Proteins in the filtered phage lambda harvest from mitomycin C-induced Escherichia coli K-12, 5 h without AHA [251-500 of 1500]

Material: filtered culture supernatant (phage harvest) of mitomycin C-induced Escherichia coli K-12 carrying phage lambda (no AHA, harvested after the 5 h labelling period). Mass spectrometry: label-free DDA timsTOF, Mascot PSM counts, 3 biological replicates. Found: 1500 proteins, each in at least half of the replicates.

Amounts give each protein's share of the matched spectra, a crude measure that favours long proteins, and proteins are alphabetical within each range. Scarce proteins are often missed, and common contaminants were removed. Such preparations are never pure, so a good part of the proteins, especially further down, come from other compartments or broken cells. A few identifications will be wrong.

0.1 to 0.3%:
gene	protein name
yceI	Protein YceI
ydgH	Protein YdgH

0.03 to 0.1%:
symbol	protein	matched species	known location
A0A0K2FIQ5	Tail assembly protein K	Lambdavirus lambda	
A0A0K2FJA8	Protein ea47	Lambdavirus lambda	
A0A653FSI1	Minor tail protein	Lambdavirus lambda	
A0A653FVU5	NinB DNA recombination	Lambdavirus lambda	
accA	Acetyl-coenzyme A carboxylase carboxyl transferase subunit alpha	Escherichia coli	cytoplasm
accC	Biotin carboxylase	Escherichia coli	
acrA	Multidrug efflux pump subunit AcrA	Escherichia coli	cell inner membrane
acs	Acetyl-coenzyme A synthetase	Escherichia coli	
amn	AMP nucleosidase	Escherichia coli	
apt	Adenine phosphoribosyltransferase	Escherichia coli	cytoplasm
arcA	Aerobic respiration control protein ArcA	Escherichia coli	cytoplasm
arcA2	Disrupted ArcA	Escherichia coli	
argF	Ornithine carbamoyltransferase subunit F	Escherichia coli	cytoplasm
argT	Lysine/arginine/ornithine-binding periplasmic protein	Escherichia coli	periplasm
aroC	Chorismate synthase	Escherichia coli	
aroK	Shikimate kinase 1	Escherichia coli	cytoplasm
artI	Putative ABC transporter arginine-binding protein 2	Escherichia coli	periplasm
atpF	ATP synthase subunit b	Escherichia coli	cell inner membrane
bcp	Peroxiredoxin Bcp	Escherichia coli	
bglA	6-phospho-beta-glucosidase BglA	Escherichia coli	
bglX	Periplasmic beta-glucosidase	Escherichia coli	periplasm
btuB	Vitamin B12 transporter BtuB	Escherichia coli	cell outer membrane
btuE	Thioredoxin/glutathione peroxidase BtuE	Escherichia coli	periplasm
C6ZCU9	Ead/Ea22-like family protein	Lambdavirus lambda	
C6ZCY0	Peptidase S49 domain-containing protein	Lambdavirus lambda	
C6ZCY4	Capsid and scaffold protein	Lambdavirus lambda	
can	Carbonic anhydrase 2	Escherichia coli	
chrR	Quinone reductase	Escherichia coli	
clpA	ATP-dependent Clp protease ATP-binding subunit ClpA	Escherichia coli	
corC	Magnesium and cobalt efflux protein CorC	Escherichia coli	
crr	PTS system glucose-specific EIIA component	Escherichia coli	cytoplasm
cspC	Cold shock-like protein CspC	Escherichia coli	cytoplasm
cysD	Sulfate adenylyltransferase subunit 2	Escherichia coli	
cysJ	Sulfite reductase [NADPH] flavoprotein alpha-component	Escherichia coli	
cysM	Cysteine synthase B	Escherichia coli	
cysP	Thiosulfate-binding protein	Escherichia coli	periplasm
cysS	Cysteine--tRNA ligase	Escherichia coli	cytoplasm
dacC	D-alanyl-D-alanine carboxypeptidase DacC	Escherichia coli	cell inner membrane
dapA	4-hydroxy-tetrahydrodipicolinate synthase	Escherichia coli	cytoplasm
dapB	4-hydroxy-tetrahydrodipicolinate reductase	Escherichia coli	cytoplasm
degQ	Periplasmic pH-dependent serine endoprotease DegQ	Escherichia coli	periplasm
deoB	Phosphopentomutase	Escherichia coli	cytoplasm
deoC	Deoxyribose-phosphate aldolase	Escherichia coli	cytoplasm
dhaM	PEP-dependent dihydroxyacetone kinase, phosphoryl donor subunit DhaM	Escherichia coli	
dksA	RNA polymerase-binding transcription factor DksA	Escherichia coli	cytoplasm
dnaN	Beta sliding clamp	Escherichia coli	cytoplasm
dps	DNA protection during starvation protein	Escherichia coli	cytoplasm and nucleoid
engB	Probable GTP-binding protein EngB	Escherichia coli	
entC	Isochorismate synthase EntC	Escherichia coli	
entE	Enterobactin synthase component E	Escherichia coli	membrane
fabG	3-oxoacyl-[acyl-carrier-protein] reductase FabG	Escherichia coli	
fabH	Beta-ketoacyl-[acyl-carrier-protein] synthase III	Escherichia coli	cytoplasm
fbp	Fructose-1,6-bisphosphatase class 1	Escherichia coli	cytoplasm
fhuA	Ferrichrome outer membrane transporter/phage receptor	Escherichia coli	cell outer membrane
fhuE	Hydroxamate siderophore receptor FhuE	Escherichia coli	cell outer membrane
fldA	Flavodoxin 1	Escherichia coli	
fliA	RNA polymerase sigma factor FliA	Escherichia coli	cytoplasm
fliG	Flagellar motor switch protein FliG	Escherichia coli	cell inner membrane and bacterial flagellum basal body
folD	Bifunctional protein FolD	Escherichia coli	
frr	Ribosome-recycling factor	Escherichia coli	cytoplasm
ftsH	ATP-dependent zinc metalloprotease FtsH	Escherichia coli	cell inner membrane
fumA	Fumarate hydratase class I, aerobic	Escherichia coli	
fur	Ferric uptake regulation protein	Escherichia coli	cytoplasm
gabD	Succinate-semialdehyde dehydrogenase [NADP(+)] GabD	Escherichia coli	
gabT	4-aminobutyrate aminotransferase GabT	Escherichia coli	
galF	UTP--glucose-1-phosphate uridylyltransferase	Escherichia coli	
gatA	PTS system galactitol-specific EIIA component	Escherichia coli	cytoplasm
gcvP	Glycine dehydrogenase (decarboxylating)	Escherichia coli	
ghrB	Glyoxylate/hydroxypyruvate reductase B	Escherichia coli	cytoplasm
glgP	Glycogen phosphorylase	Escherichia coli	
glmM	Phosphoglucosamine mutase	Escherichia coli	
glmU	Bifunctional protein GlmU	Escherichia coli	cytoplasm
glnH	Glutamine-binding periplasmic protein	Escherichia coli	periplasm
gph	Phosphoglycolate phosphatase	Escherichia coli	
greA	Transcription elongation factor GreA	Escherichia coli	
grpE	Protein GrpE	Escherichia coli	cytoplasm
grxB	Glutaredoxin 2	Escherichia coli	
gshB	Glutathione synthetase	Escherichia coli	
gstA	Glutathione S-transferase GstA	Escherichia coli	cytoplasm
gstB	Glutathione S-transferase GstB	Escherichia coli	
guaC	GMP reductase	Escherichia coli	
hcxB	Hydroxycarboxylate dehydrogenase B	Escherichia coli	
hdhA	7alpha-hydroxysteroid dehydrogenase	Escherichia coli	
hemB	Delta-aminolevulinic acid dehydratase	Escherichia coli	
hflC	Modulator of FtsH protease HflC	Escherichia coli	cell inner membrane
hisB	Histidine biosynthesis bifunctional protein HisB	Escherichia coli	cytoplasm
hisC	Histidinol-phosphate aminotransferase	Escherichia coli	
hisD	Histidinol dehydrogenase	Escherichia coli	
hisF	Imidazole glycerol phosphate synthase subunit HisF	Escherichia coli	cytoplasm
hisG	ATP phosphoribosyltransferase	Escherichia coli	cytoplasm
hisS	Histidine--tRNA ligase	Escherichia coli	cytoplasm
hpt	Hypoxanthine phosphoribosyltransferase	Escherichia coli	cytoplasm
hscA	Chaperone protein HscA	Escherichia coli	
hsdM	Type I restriction enzyme EcoKI methylase subunit	Escherichia coli	
hslU	ATP-dependent protease ATPase subunit HslU	Escherichia coli	cytoplasm
hupA	DNA-binding protein HU-alpha	Escherichia coli	cytoplasm and nucleoid
hupB	DNA-binding protein HU-beta	Escherichia coli	
ilvB	Acetolactate synthase isozyme 1 large subunit	Escherichia coli	
ilvD	Dihydroxy-acid dehydratase	Escherichia coli	
infC	Translation initiation factor IF-3	Escherichia coli	cytoplasm
kbp	Potassium binding protein Kbp	Escherichia coli	cytoplasm
kdsB	3-deoxy-manno-octulosonate cytidylyltransferase	Escherichia coli	cytoplasm
ldhA	D-lactate dehydrogenase	Escherichia coli	
lepA	Elongation factor 4	Escherichia coli	cell inner membrane
leuB	3-isopropylmalate dehydrogenase	Escherichia coli	cytoplasm
leuC	3-isopropylmalate dehydratase large subunit	Escherichia coli	
ligA	DNA ligase	Escherichia coli	
lpp	Major outer membrane lipoprotein Lpp	Escherichia coli	cell outer membrane and secreted
lysC	Lysine-sensitive aspartokinase 3	Escherichia coli	
manA	Mannose-6-phosphate isomerase	Escherichia coli	cytoplasm
maoP	Macrodomain Ori protein	Escherichia coli	
mdoD	Glucans biosynthesis protein D	Escherichia coli	periplasm
menB	1,4-dihydroxy-2-naphthoyl-CoA synthase	Escherichia coli	
metB	Cystathionine gamma-synthase	Escherichia coli	cytoplasm
metC	Cystathionine beta-lyase MetC	Escherichia coli	cytoplasm
metH	Methionine synthase	Escherichia coli	
mfd	Transcription-repair-coupling factor	Escherichia coli	cytoplasm
minD	Septum site-determining protein MinD	Escherichia coli	cell inner membrane
mnmA	tRNA-specific 2-thiouridylase MnmA	Escherichia coli	cytoplasm
moaB	Molybdenum cofactor biosynthesis protein B	Escherichia coli	
moeA	Molybdopterin molybdenumtransferase	Escherichia coli	
mreB	Cell shape-determining protein MreB	Escherichia coli	cytoplasm
mtnN	5'-methylthioadenosine/S-adenosylhomocysteine nucleosidase	Escherichia coli	
murA	UDP-N-acetylglucosamine 1-carboxyvinyltransferase	Escherichia coli	cytoplasm
murE	UDP-N-acetylmuramoyl-L-alanyl-D-glutamate--2,6-diaminopimelate ligase	Escherichia coli	cytoplasm
nadE	NH(3)-dependent NAD(+) synthetase	Escherichia coli	
nagD	Ribonucleotide monophosphatase NagD	Escherichia coli	
nagE	PTS system N-acetylglucosamine-specific EIICBA component	Escherichia coli	cell inner membrane
ndh	Type II NADH:quinone oxidoreductase	Escherichia coli	cell inner membrane
ndk	Nucleoside diphosphate kinase	Escherichia coli	cytoplasm
nfsA	Oxygen-insensitive NADPH nitroreductase	Escherichia coli	
nfsB	Oxygen-insensitive NAD(P)H nitroreductase	Escherichia coli	
nrdE	Ribonucleoside-diphosphate reductase 2 subunit alpha	Escherichia coli	
NTR	Nitroreductase	Escherichia coli	
obg	GTPase Obg	Escherichia coli	cytoplasm
ompX	Outer membrane protein X	Escherichia coli	cell outer membrane
osmC	Peroxiredoxin OsmC	Escherichia coli	cytoplasm
pdxB	Erythronate-4-phosphate dehydrogenase	Escherichia coli	cytoplasm
pdxJ	Pyridoxine 5'-phosphate synthase	Escherichia coli	cytoplasm
pepA	Probable cytosol aminopeptidase	Escherichia coli	cytoplasm
pepB	Peptidase B	Escherichia coli	cytoplasm
pepP	Xaa-Pro aminopeptidase	Escherichia coli	cytoplasm
pepQ	Xaa-Pro dipeptidase	Escherichia coli	
pfkB	ATP-dependent 6-phosphofructokinase isozyme 2	Escherichia coli	
pheA	Bifunctional chorismate mutase/prephenate dehydratase	Escherichia coli	cytoplasm
pheS	Phenylalanine--tRNA ligase alpha subunit	Escherichia coli	cytoplasm
phoP	Transcriptional regulatory protein PhoP	Escherichia coli	cytoplasm
pliG	Inhibitor of g-type lysozyme	Escherichia coli	periplasm
pncB	Nicotinate phosphoribosyltransferase	Escherichia coli	
pntA	NAD(P) transhydrogenase subunit alpha	Escherichia coli	cell inner membrane
potD	Spermidine/putrescine-binding periplasmic protein	Escherichia coli	periplasm
potF	Putrescine-binding periplasmic protein PotF	Escherichia coli	periplasm
poxB	Pyruvate dehydrogenase [ubiquinone]	Escherichia coli	cell inner membrane
pqqL	Probable zinc protease PqqL	Escherichia coli	
prc	Tail-specific protease	Escherichia coli	cell inner membrane
prfB	Peptide chain release factor 2	Escherichia coli	cytoplasm
prfC	Peptide chain release factor RF3	Escherichia coli	cytoplasm
prmB	Ribosomal protein uL3 glutamine methyltransferase	Escherichia coli	
proA	Gamma-glutamyl phosphate reductase	Escherichia coli	cytoplasm
proX	Glycine betaine/proline betaine-binding periplasmic protein	Escherichia coli	periplasm
ptsH	Phosphocarrier protein HPr	Escherichia coli	cytoplasm
purE	N5-carboxyaminoimidazole ribonucleotide mutase	Escherichia coli	
purM	Phosphoribosylformylglycinamidine cyclo-ligase	Escherichia coli	cytoplasm
purR	HTH-type transcriptional repressor PurR	Escherichia coli	
purU	Formyltetrahydrofolate deformylase	Escherichia coli	
rapA	RNA polymerase-associated protein RapA	Escherichia coli	
rdgC	Recombination-associated protein RdgC	Escherichia coli	cytoplasm and nucleoid
recN	DNA repair protein RecN	Escherichia coli	cytoplasm
rhlE	ATP-dependent RNA helicase RhlE	Escherichia coli	cytoplasm
ribC	Riboflavin synthase	Escherichia coli	
ribH	6,7-dimethyl-8-ribityllumazine synthase	Escherichia coli	
ridA	2-iminobutanoate/2-iminopropanoate deaminase	Escherichia coli	cytoplasm
rimO	Ribosomal protein uS12 methylthiotransferase RimO	Escherichia coli	cytoplasm
rlmL	Ribosomal RNA large subunit methyltransferase K/L	Escherichia coli	cytoplasm
rnb	Exoribonuclease 2	Escherichia coli	cytoplasm
rng	Ribonuclease G	Escherichia coli	cytoplasm and cell inner membrane
rnr	Ribonuclease R	Escherichia coli	cytoplasm
rpe	Ribulose-phosphate 3-epimerase	Escherichia coli	
rpiA	Ribose-5-phosphate isomerase A	Escherichia coli	
rplF	Large ribosomal subunit protein uL6	Escherichia coli	
rplJ	Large ribosomal subunit protein uL10	Escherichia coli	
rplS	Large ribosomal subunit protein bL19	Escherichia coli	
rpoD	RNA polymerase sigma factor RpoD	Escherichia coli	cytoplasm
rpsC	Small ribosomal subunit protein uS3	Escherichia coli	
rpsD	Small ribosomal subunit protein uS4	Escherichia coli	
rraA	Regulator of ribonuclease activity A	Escherichia coli	cytoplasm
rsuA	Ribosomal small subunit pseudouridine synthase A	Escherichia coli	
sbp	Sulfate-binding protein	Escherichia coli	periplasm
sdhB	Succinate dehydrogenase iron-sulfur subunit	Escherichia coli	cell inner membrane
secB	Protein-export protein SecB	Escherichia coli	cytoplasm
selD	Selenide, water dikinase	Escherichia coli	
skp	Chaperone protein Skp	Escherichia coli	periplasm
slyB	Outer membrane lipoprotein SlyB	Escherichia coli	cell outer membrane
slyD	FKBP-type peptidyl-prolyl cis-trans isomerase SlyD	Escherichia coli	cytoplasm
sodA	Superoxide dismutase [Mn]	Escherichia coli	
speB	Agmatinase	Escherichia coli	
speD	S-adenosylmethionine decarboxylase proenzyme	Escherichia coli	
speE	Polyamine aminopropyltransferase	Escherichia coli	cytoplasm
sseA	3-mercaptopyruvate sulfurtransferase	Escherichia coli	cytoplasm
sspA	Stringent starvation protein A	Escherichia coli	
stfR	Prophage side tail fiber protein homolog StfR	Escherichia coli	
surA	Chaperone SurA	Escherichia coli	periplasm
talA	Transaldolase A	Escherichia coli	cytoplasm
tcyJ	L-cystine-binding protein TcyJ	Escherichia coli	periplasm
tfa	Tail fiber assembly protein	Escherichia phage lambda	
tgt	Queuine tRNA-ribosyltransferase	Escherichia coli	
thrB	Homoserine kinase	Escherichia coli	cytoplasm
tmaR	Pole-localizer protein TmaR	Escherichia coli	cytoplasm
trhP	tRNA hydroxylation protein P	Escherichia coli	
trpC	Tryptophan biosynthesis protein TrpCF	Escherichia coli	
trpGD	Bifunctional protein TrpGD	Escherichia coli	
tyrA	T-protein	Escherichia coli	cytoplasm
tyrB	Aromatic-amino-acid aminotransferase	Escherichia coli	cytoplasm
udp	Uridine phosphorylase	Escherichia coli	cytoplasm
usg	USG-1 protein	Escherichia coli	
ushA	Protein UshA	Escherichia coli	periplasm
uspE	Universal stress protein E	Escherichia coli	cytoplasm
uspG	Universal stress protein UP12	Escherichia coli	
uvrA	UvrABC system protein A	Escherichia coli	cytoplasm
uxaC	Uronate isomerase	Escherichia coli	
wrbA	NAD(P)H dehydrogenase (quinone)	Escherichia coli	
xthA	Exodeoxyribonuclease III	Escherichia coli	
yahK	Aldehyde reductase YahK	Escherichia coli	
yahO	Uncharacterized protein YahO	Escherichia coli	periplasm
yajQ	Nucleotide-binding protein YajQ	Escherichia coli	
ybaB	Nucleoid-associated protein YbaB	Escherichia coli	cytoplasm and nucleoid
ybeD	UPF0250 protein YbeD	Escherichia coli	
ybgI	GTP cyclohydrolase 1 type 2 homolog	Escherichia coli	
ybiB	Uncharacterized protein YbiB	Escherichia coli	
ybiT	Probable ATP-binding protein YbiT	Escherichia coli	
ycaC	Probable hydrolase YcaC	Escherichia coli	
yccU	Uncharacterized protein YccU	Escherichia coli	
yceH	UPF0502 protein YceH	Escherichia coli	
ychF	Ribosome-binding ATPase YchF	Escherichia coli	
ydfG	NADP-dependent 3-hydroxy acid dehydrogenase YdfG	Escherichia coli	
ydgA	Protein YdgA	Escherichia coli	cell inner membrane
ydjA	Putative NAD(P)H nitroreductase YdjA	Escherichia coli	
yeaG	Serine/threonine kinase YeaG	Escherichia coli	cytoplasm
yeeZ	Protein YeeZ	Escherichia coli	
yejK	Nucleoid-associated protein YejK	Escherichia coli	cytoplasm and nucleoid
yfcD	Uncharacterized Nudix hydrolase YfcD	Escherichia coli	
yfiF	Uncharacterized tRNA/rRNA methyltransferase YfiF	Escherichia coli	
ygfZ	tRNA-modifying protein YgfZ	Escherichia coli	cytoplasm
yggE	Uncharacterized protein YggE	Escherichia coli	
yhgF	Protein YhgF	Escherichia coli	
yhhX	Uncharacterized oxidoreductase YhhX	Escherichia coli	
yqjH	NADPH-dependent ferric-chelate reductase	Escherichia coli	cytoplasm
ysgA	Putative carboxymethylenebutenolidase	Escherichia coli	